# Ltbr (Tumor necrosis factor receptor superfamily member 3), Mus musculus

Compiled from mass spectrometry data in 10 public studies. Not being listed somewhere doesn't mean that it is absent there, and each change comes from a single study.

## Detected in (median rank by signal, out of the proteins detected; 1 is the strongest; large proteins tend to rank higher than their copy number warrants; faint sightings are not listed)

- E0771 cells [#4200 of 6000 (1 study)]
- pancreatic cancer cells [#4600 of 7100 (1 study)]

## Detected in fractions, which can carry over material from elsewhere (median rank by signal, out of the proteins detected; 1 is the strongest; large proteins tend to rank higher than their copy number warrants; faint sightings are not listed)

- M1 myeloid leukemia cells, cell surface [#280 of 990 (1 study)]

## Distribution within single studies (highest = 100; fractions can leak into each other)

- fractions of 4T1 cells: motile vesicles 100, small extracellular vesicles 20, 2800 g pellet 15, blebbisomes 13, down to large extracellular vesicles 11

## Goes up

- mouse embryonic fibroblasts and early iPSC colonies during reprogramming with Yamanaka factors; CYLD-deficient vs wild-type, day 3 of reprogramming: 2.6-fold (n=3)

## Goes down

- mouse embryonic fibroblasts and early iPSC colonies during reprogramming with Yamanaka factors; day 3 vs day 0 of reprogramming, CYLD-deficient: 2-fold (n=3)
- cultured primary mouse mast cells; IL-4 vs untreated: 1.7-fold (n=4)
- cultured primary mouse mast cells; IgE, IL-4 and IL-33 vs untreated: 1.6-fold (n=4)
- primary hepatocytes isolated from liver of adult male C57BL/6NTac mice and 2D-cultured vs liver of adult male C57BL/6NTac mice; 24 h 2D culture of primary hepatocytes vs whole liver: quantified only in Liver (n=8)

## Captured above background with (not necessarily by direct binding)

- anti-HA pull-downs from immortalized mouse embryonic fibroblasts; LysoTag lysosome IP vs mock IP, VPS35 D620N: 9.7-fold (n=6)
- anti-HA lysosome immunoprecipitates from mouse Neuro-2a neuroblastoma cells; TMEM192-3xHA anti-HA LysoIP vs untagged background, cells without human APOE: 4500-fold (n=3)
- anti-HA lysosome immunoprecipitates from mouse Neuro-2a neuroblastoma cells; TMEM192-3xHA anti-HA LysoIP vs untagged background, cells expressing human APOE4: 4500-fold (n=3)

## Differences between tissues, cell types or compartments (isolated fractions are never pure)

- extracellular vesicles from mouse 4T1 breast cancer cells; MoVes vs small EVs: 5.4-fold higher (n=3)
- extracellular vesicles from mouse 4T1 breast cancer cells; MoVes vs large EVs: 7.9-fold higher (n=3)

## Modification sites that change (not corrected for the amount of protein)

- S267 phosphorylation (P50284): quiescent primary lung fibroblasts from mice, grown to confluence in culture; 450 mOsm/l medium vs 350 mOsm/l control, both at 37 °C: 1.5-fold lower (n=2)
- S267 phosphorylation (P50284): quiescent primary lung fibroblasts from mice, grown to confluence in culture; 32 °C vs 37 °C, both in 350 mOsm/l medium: 1.5-fold lower (n=2)